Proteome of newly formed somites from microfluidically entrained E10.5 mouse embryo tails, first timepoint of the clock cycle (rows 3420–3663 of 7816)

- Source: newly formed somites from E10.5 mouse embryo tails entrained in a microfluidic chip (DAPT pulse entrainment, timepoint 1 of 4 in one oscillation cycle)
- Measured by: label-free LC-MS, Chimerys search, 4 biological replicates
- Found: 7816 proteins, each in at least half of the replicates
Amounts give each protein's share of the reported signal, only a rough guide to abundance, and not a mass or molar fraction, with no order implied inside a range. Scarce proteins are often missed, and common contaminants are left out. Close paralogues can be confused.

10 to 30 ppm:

| Symbol | Accession | Description |
| --- | --- | --- |
| Aar2 | Q9D2V5 | Protein AAR2 homolog |
| Abhd10 | Q6PE15 | Palmitoyl-protein thioesterase ABHD10, mitochondrial |
| Actbl2 | Q8BFZ3 | Beta-actin-like protein 2 |
| Adam17 | Q3UV09 | Putative uncharacterized protein |
| Agap1 | Q8BXK8 | Arf-GAP with GTPase, ANK repeat and PH domain-containing protein 1 |
| Agap3 | F8VQE9 | Arf-GAP with GTPase, ANK repeat and PH domain-containing protein 3 |
| Ahsa2 | Q8N9S3 | Activator of 90 kDa heat shock protein ATPase homolog 2 |
| Akap8l | Q9R0L7 | A-kinase anchor protein 8-like |
| Akt2 | Q3TY95 | MCG22777, isoform CRA_a |
| Aldh3a2 | B1ATI0 | Aldehyde dehydrogenase |
| Amacr | O09174 | Alpha-methylacyl-CoA racemase |
| Arhgap10 | Q6Y5D8 | Rho GTPase-activating protein 10 |
| Ate1 | A0A1L1SQ41 | Arginyl-tRNA--protein transferase 1 |
| Atg4b | A0A0R4J065 | Cysteine protease |
| Atg7 | A0A0A0MQN4 | Ubiquitin-like modifier-activating enzyme ATG7 |
| Atp1b1 | P14094 | Sodium/potassium-transporting ATPase subunit beta-1 |
| Aurkb | O70126 | Aurora kinase B |
| Bles03 | Q8VD62 | UPF0696 protein C11orf68 homolog |
| Bpgm | P15327 | Bisphosphoglycerate mutase |
| Bphl | Q3TDN8 | Putative uncharacterized protein |
| Bri3bp | Q8BXV2 | BRI3-binding protein |
| Brox | Q8K2Q7 | BRO1 domain-containing protein BROX |
| Cacna2d1 | O08532 | Voltage-dependent calcium channel subunit alpha-2/delta-1 |
| Cbll1 | Q9JIY2 | E3 ubiquitin-protein ligase Hakai |
| Cc2d1b | Q8BRN9 | Coiled-coil and C2 domain-containing protein 1B |
| Ccdc137 | Q8R0K4 | Coiled-coil domain-containing protein 137 |
| Ccdc90b | Q8C3X2 | Coiled-coil domain-containing protein 90B, mitochondrial |
| Cdc34 | Q8CFI2 | Ubiquitin-conjugating enzyme E2 R1 |
| Cdk5rap2 | Q0VGR5 | CDK5 regulatory subunit associated protein 2 |
| Cep97 | Q9CZ62 | Centrosomal protein of 97 kDa |
| Chmp2a | Q9DB34 | Charged multivesicular body protein 2a |
| Cirbp | P60824 | Cold-inducible RNA-binding protein |
| Ckap2 | Q3V1H1 | Cytoskeleton-associated protein 2 |
| Cntrob | Q8CB62 | Centrobin |
| Coil | E9Q284 | Coilin |
| Colec12 | Q8K4Q8 | Collectin-12 |
| Cracd | Q5PR69 | Capping protein-inhibiting regulator of actin dynamics |
| Cryzl1 | Q921W4 | Quinone oxidoreductase-like protein 1 |
| Ctu2 | Q3U308 | Cytoplasmic tRNA 2-thiolation protein 2 |
| Dach1 | Q9QYB2 | Dachshund homolog 1 |
| Ddx31 | Q6NZQ2 | ATP-dependent DNA helicase DDX31 |
| Dip2b | Q3UH60 | Disco-interacting protein 2 homolog B |
| Dlgap4 | B1AZP2 | Disks large-associated protein 4 |
| Dmac2l | Q9CRA7 | ATP synthase subunit s, mitochondrial |
| Dnajc17 | Q91WT4 | DnaJ homolog subfamily C member 17 |
| Dpm1 | O70152 | Dolichol-phosphate mannosyltransferase subunit 1 |
| Drap1 | D3YY09 | Dr1-associated corepressor |
| Ech1 | O35459 | Delta(3,5)-Delta(2,4)-dienoyl-CoA isomerase, mitochondrial |
| Eef1akmt1 | A0A0D2X7Z2 | EEF1A lysine methyltransferase 1 |
| Egflam | Q4VBE4 | Pikachurin |
| Elf2 | A0A0B4J1G5 | ETS-related transcription factor Elf-2 |
| Eral1 | Q9CZU4 | GTPase Era, mitochondrial |
| Exoc1 | Q6P1Y9 | Exocyst complex component 1 |
| Exoc7 | O35250 | Exocyst complex component 7 |
| Faim | D3Z3C1 | Fas apoptotic inhibitory molecule 1 |
| Fam91a1 | Q3UVG3 | Protein FAM91A1 |
| Fastkd2 | Q922E6 | FAST kinase domain-containing protein 2, mitochondrial |
| Fat4 | Q2PZL6 | Protocadherin Fat 4 |
| Fdxr | Q3UZ58 | NADPH:adrenodoxin oxidoreductase, mitochondrial |
| Fech | P22315 | Ferrochelatase, mitochondrial |
| Fsaf1 | Q8CIL4 | 40S small subunit processome assembly factor 1 |
| Fsd1l | Q8BYN5 | FSD1-like protein |
| Fut11 | B2RRR9 | Fucosyltransferase 11 |
| Gcdh | A0A0A0MQ68 | Glutaryl-CoA dehydrogenase, mitochondrial |
| Gclm | O09172 | Glutamate--cysteine ligase regulatory subunit |
| Gcsh | Q91WK5 | Glycine cleavage system H protein, mitochondrial |
| Golga4 | Q91VW5 | Golgin subfamily A member 4 |
| Golm1 | Q3UZG0 | Putative uncharacterized protein |
| Golph3 | Q9CRA5 | Golgi phosphoprotein 3 |
| Gpc6 | Q8R3X6 | Glypican 6 |
| Gphn | A0JNY3 | Gephyrin |
| Gsk3a | Q2NL51 | Glycogen synthase kinase-3 alpha |
| Haus1 | Q8BHX1 | HAUS augmin-like complex subunit 1 |
| Haus3 | Q8QZX2 | HAUS augmin-like complex subunit 3 |
| Haus4 | Q8BFT2 | HAUS augmin-like complex subunit 4 |
| Hccs | P53702 | Holocytochrome c-type synthase |
| Heca | Q3V1N5 | Hdc homolog, cell cycle regulator |
| Hm13 | Q9D8V0 | Signal peptide peptidase |
| Hmgcr | Q01237 | 3-hydroxy-3-methylglutaryl-coenzyme A reductase |
| Hoxc10 | P31257 | Homeobox protein Hox-C10 |
| Hoxc13 | P50207 | Homeobox protein Hox-C13 |
| Iah1 | Q9DB29 | Isoamyl acetate-hydrolyzing esterase 1 homolog |
| Igfbp4 | P47879 | Insulin-like growth factor-binding protein 4 |
| Insr | M4TKR7 | Tyrosine-protein kinase receptor |
| Ints2 | A0A1S6GWJ5 | Uncharacterized protein |
| Irf2bpl | Q8K3X4 | Probable E3 ubiquitin-protein ligase IRF2BPL |
| Irf3 | Q3U9K6 | Interferon regulatory factor 3, isoform CRA_a |
| Irs1 | P35569 | Insulin receptor substrate 1 |
| Isg20l2 | A0A0R4J0R3 | Interferon-stimulated 20 kDa exonuclease-like 2 |
| Itpr1 | P11881 | Inositol 1,4,5-trisphosphate-gated calcium channel ITPR1 |
| Kcmf1 | Q80UY2 | E3 ubiquitin-protein ligase KCMF1 |
| Kif13b | E9Q4K7 | Kinesin family member 13B |
| Kif20b | B7ZWN1 | Kif20b protein |
| Kif3a | B1AQZ2 | Kinesin-like protein |
| Kri1 | F6WIU1 | Protein KRI1 homolog |
| L2hgdh | Q91YP0 | L-2-hydroxyglutarate dehydrogenase, mitochondrial |
| Lemd3 | D3YU56 | Inner nuclear membrane protein Man1 |
| Limd1 | Q9QXD8 | LIM domain-containing protein 1 |
| Lnpk | Q7TQ95 | Endoplasmic reticulum junction formation protein lunapark |
| Lonp2 | Q9DBN5 | Lon protease homolog 2, peroxisomal |
| Lsm14b | Q8CGC4 | Protein LSM14 homolog B |
| Marchf5 | Q3KNM2 | E3 ubiquitin-protein ligase MARCHF5 |
| Mbtd1 | Q6P5G3 | MBT domain-containing protein 1 |
| Med20 | Q9R0X0 | Mediator of RNA polymerase II transcription subunit 20 |
| Meis1 | Q60954 | Homeobox protein Meis1 |
| Melk | Q61846 | Maternal embryonic leucine zipper kinase |
| Mmp14 | P53690 | Matrix metalloproteinase-14 |
| Mmtag2 | Q99LX5 | Multiple myeloma tumor-associated protein 2 homolog |
| Mphosph8 | Q3TYA6 | M-phase phosphoprotein 8 |
| Mrpl14 | Q9D1I6 | Large ribosomal subunit protein uL14m |
| Mrpl16 | Q99N93 | Large ribosomal subunit protein uL16m |
| Mrpl27 | Q99N92 | Large ribosomal subunit protein bL27m |
| Mrpl43 | Q5RL20 | 39S ribosomal protein L43, mitochondrial |
| Mrpl47 | Q8K2Y7 | Large ribosomal subunit protein uL29m |
| Mrps17 | Q9CQE3 | Small ribosomal subunit protein uS17m |
| Mrps36 | Q9D6T9 | 28S ribosomal protein S36, mitochondrial |
| Mta3 | Q3UII8 | Metastasis-associated protein MTA3 |
| Mvk | Q9R008 | Mevalonate kinase |
| Naa12 | Q9CQX6 | MCG141091, isoform CRA_a |
| Nacc1 | Q7TSZ8 | Nucleus accumbens-associated protein 1 |
| Nbn | Q9R207 | Nibrin |
| Ndufa11 | G5E814 | NADH dehydrogenase [ubiquinone] 1 alpha subcomplex subunit 11 |
| Ndufaf7 | Q9CWG8 | Protein arginine methyltransferase NDUFAF7, mitochondrial |
| Ndufb6 | A2AP31 | NADH dehydrogenase [ubiquinone] 1 beta subcomplex subunit 6 |
| Nelfcd | Q922L6 | Negative elongation factor D |
| Nfyc | P70353 | Nuclear transcription factor Y subunit gamma |
| Ngdn | Q9DB96 | Neuroguidin |
| Noc4l | Q8BHY2 | Nucleolar complex protein 4 homolog |
| Nom1 | Q3UFM5 | Nucleolar MIF4G domain-containing protein 1 |
| Npc2 | Q3U3C2 | Putative uncharacterized protein |
| Ntan1 | Q64311 | Protein N-terminal asparagine amidohydrolase |
| Ntn1 | O09118 | Netrin-1 |
| Nubp2 | Q9R061 | Cytosolic Fe-S cluster assembly factor NUBP2 |
| Nudt4 | Q8R2U6 | Diphosphoinositol polyphosphate phosphohydrolase 2 |
| Orc2 | Q543F8 | Origin recognition complex, subunit 2-like (S. cerevisiae) |
| Ostc | Q78XF5 | Oligosaccharyltransferase complex subunit OSTC |
| Parp12 | Q3U0S1 | Putative uncharacterized protein |
| Parp2 | O88554 | Poly [ADP-ribose] polymerase 2 |
| Pask | B9EKC1 | PAS domain containing serine/threonine kinase |
| Pbx1 | P41778 | Pre-B-cell leukemia transcription factor 1 |
| Pdcd2 | A0A0R4J0N5 | Programmed cell death 2, isoform CRA_b |
| Pigs | Q6PD26 | GPI-anchor transamidase component PIGS |
| Plxna1 | P70206 | Plexin-A1 |
| Plxnb1 | Q8CJH3 | Plexin-B1 |
| Pmf1 | Q9CPV5 | Polyamine-modulated factor 1 |
| Pnisr | A2AJT5 | Arginine/serine-rich protein PNISR |
| Ppox | P51175 | Protoporphyrinogen oxidase |
| Ppp1r14b | Q62084 | Protein phosphatase 1 regulatory subunit 14B |
| Ppp1r1a | Q9ERT9 | Protein phosphatase 1 regulatory subunit 1A |
| Ppp1r21 | Q3TDD9 | Protein phosphatase 1 regulatory subunit 21 |
| Ppp1r9b | Q6R891 | Neurabin-2 |
| Ppp2ca | P63330 | Serine/threonine-protein phosphatase 2A catalytic subunit alpha isoform |
| Ppp2r5e | Q61151 | Serine/threonine-protein phosphatase 2A 56 kDa regulatory subunit epsilon isoform |
| Preb | Q3UAP1 | Prolactin regulatory element binding, isoform CRA_c |
| Prkag1 | Q3TWR3 | Putative uncharacterized protein |
| Prr12 | E9PYL2 | Proline-rich protein 12 |
| Prxl2a | Q3U125 | Putative uncharacterized protein |
| Psmf1 | A0A1S6GWI1 | Uncharacterized protein |
| Ptar1 | E9QAB6 | Protein prenyltransferase alpha subunit repeat-containing 1 |
| Ptpn6 | Q3UCJ0 | Tyrosine-protein phosphatase non-receptor type |
| Q3TMV8 | Q3TMV8 | DCN1-like protein |
| Q61782 | Q61782 | Type I epidermal keratin mRNA, 3'end |
| QNG1 | G3X8U3 | Queuosine 5'-phosphate N-glycosylase/hydrolase |
| Rabgef1 | Q9JM13 | Rab5 GDP/GTP exchange factor |
| Ralb | Q8CCG5 | Putative uncharacterized protein |
| Ralgapb | A2ACC6 | Ral GTPase-activating protein subunit beta |
| Ranbp9 | E9Q5D6 | Ran-binding protein 9 |
| Rasip1 | B9EK92 | Ras interacting protein 1 |
| Resf1 | B2KFD2 | 2810474O19Rik protein |
| Rfx3 | P48381 | Transcription factor RFX3 |
| Rhpn2 | Q8BWR8 | Rhophilin-2 |
| Riok2 | Q9CQS5 | Serine/threonine-protein kinase RIO2 |
| Ripk3 | Q9QZL0 | Receptor-interacting serine/threonine-protein kinase 3 |
| Rnf25 | Q9QZR0 | E3 ubiquitin-protein ligase RNF25 |
| Rpe | B2KGF0 | Ribulose-phosphate 3-epimerase |
| Rpia | P47968 | Ribose-5-phosphate isomerase |
| Rpp38 | A2AJG0 | Ribonuclease P protein subunit p38 |
| Rptor | A2ACM0 | Putative uncharacterized protein |
| Rrp7a | Q3U5H9 | Putative uncharacterized protein |
| Rxrb | A0A068BGT5 | Retinoid X receptor beta |
| Sar1b | Q9CQC9 | Small COPII coat GTPase SAR1B |
| Scamp3 | Q3UXS0 | Secretory carrier-associated membrane protein |
| Sdcbp | O08992 | Syntenin-1 |
| Sdhd | Q9CXV1 | Succinate dehydrogenase [ubiquinone] cytochrome b small subunit, mitochondrial |
| Sel1l | Q5DTL8 | MKIAA4137 protein |
| Septin6 | Q9R1T4 | Septin-6 |
| Serpinc1 | Q543J5 | Antithrombin |
| Sgf29 | Q9DA08 | SAGA-associated factor 29 |
| Shtn1 | Q8K2Q9 | Shootin-1 |
| Sinhcaf | Q8C8M1 | SIN3-HDAC complex-associated factor |
| Skic2 | Q6NZR5 | Superkiller complex protein 2 |
| Slc7a5 | Q3UQM7 | Putative uncharacterized protein |
| Smg8 | Q8VE18 | Nonsense-mediated mRNA decay factor SMG8 |
| Smpd2 | O70572 | Sphingomyelin phosphodiesterase 2 |
| Snap47 | Q8R570 | Synaptosomal-associated protein 47 |
| Snx17 | Q8BVL3 | Sorting nexin-17 |
| Sp1 | O89090 | Transcription factor Sp1 |
| Sqstm1 | Q64337 | Sequestosome-1 |
| Srek1 | Q8BZX4 | Splicing regulatory glutamine/lysine-rich protein 1 |
| Stk26 | Q99JT2 | Serine/threonine-protein kinase 26 |
| Strip1 | Q3UGC1 | Putative uncharacterized protein |
| Sumf2 | Q8BPG6 | Inactive C-alpha-formylglycine-generating enzyme 2 |
| Sun1 | Q9D666 | SUN domain-containing protein 1 |
| Syap1 | Q9D5V6 | Synapse-associated protein 1 |
| Taf10 | Q8K0H5 | Transcription initiation factor TFIID subunit 10 |
| Taf6 | Q62311 | Transcription initiation factor TFIID subunit 6 |
| Tarbp1 | E9Q368 | tRNA (guanosine(18)-2'-O)-methyltransferase TARBP1 |
| Tasor | Q69ZR9 | Protein TASOR |
| Tbcel | Q8C5W3 | Tubulin-specific chaperone cofactor E-like protein |
| Timm23 | Q9CXU4 | Mitochondrial import inner membrane translocase subunit TIM23 |
| Tmem11 | Q8BK08 | Transmembrane protein 11, mitochondrial |
| Tomm5 | B1AXP6 | Mitochondrial import receptor subunit TOM5 homolog |
| Tpp1 | O89023 | Tripeptidyl-peptidase 1 |
| Trim32 | Q8CH72 | E3 ubiquitin-protein ligase TRIM32 |
| Trp53bp2 | E9QJU8 | Transformation-related protein 53-binding protein 2 |
| Tssc4 | Q9JHE7 | U5 small nuclear ribonucleoprotein TSSC4 |
| Ttc4 | Q8C2G3 | Putative uncharacterized protein |
| Tulp3 | O88413 | Tubby-related protein 3 |
| Tut7 | Q5BLK4 | Terminal uridylyltransferase 7 |
| Txnl4a | P83877 | Thioredoxin-like protein 4A |
| Txnrd2 | A0A0M3HEQ0 | Thioredoxin reductase 2, mitochondrial |
| Unc119 | Q3V299 | Putative uncharacterized protein |
| Uqcc2 | Q9CQY6 | Ubiquinol-cytochrome c reductase complex assembly factor 2 |
| Usp28 | Q5I043 | Ubiquitin carboxyl-terminal hydrolase 28 |
| Usp3 | Q91W36 | Ubiquitin carboxyl-terminal hydrolase 3 |
| Usp34 | F6WJB7 | Ubiquitin carboxyl-terminal hydrolase 34 |
| Vangl2 | Q6ZPV8 | MKIAA1215 protein |
| Vps25 | Q9CQ80 | Vacuolar protein-sorting-associated protein 25 |
| Vps4a | Q3TDX2 | Putative uncharacterized protein |
| Vps53 | Q3TLZ3 | Putative uncharacterized protein |
| Wasf1 | Q8R5H6 | Actin-binding protein WASF1 |
| Wasf2 | Q8BH43 | Actin-binding protein WASF2 |
| Washc2 | Q6PGL7 | WASH complex subunit 2 |
| Wdr55 | Q9CX97 | WD repeat-containing protein 55 |
| Wipi2 | Q80W47 | WD repeat domain phosphoinositide-interacting protein 2 |
| Xpnpep3 | B7ZMP1 | Xaa-Pro aminopeptidase 3 |
| Zfp111 | Q99K53 | Zfp111 protein |
| Znf24 | Q91VN1 | Zinc finger protein 24 |
| Znf280c | Q6P3Y5 | Zinc finger protein 280C |
| Znf568 | E9PYI1 | Zinc finger protein 568 |
| Znhit6 | Q3UFB2 | Box C/D snoRNA protein 1 |
| Zscan26 | Q5RJ54 | Zinc finger and SCAN domain-containing protein 26 |
| Zwilch | G3X9Z0 | Protein zwilch homolog |
| Zzef1 | A0A140LJ04 | Zinc finger ZZ-type and EF-hand domain-containing protein 1 |